**XP_005653330 (xaa-Pro dipeptidase), Sus scrofa**

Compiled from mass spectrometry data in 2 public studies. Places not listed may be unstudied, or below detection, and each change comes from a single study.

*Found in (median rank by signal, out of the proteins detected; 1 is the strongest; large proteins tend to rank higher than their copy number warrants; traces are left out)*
  adenohypophysis — #340 of 2600 (1 study)
  liver — #950 of 1500 (1 study)

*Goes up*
  GHR knockout vs wild type, in adenohypophysis of 6-month-old pigs: 1.6× (n=4)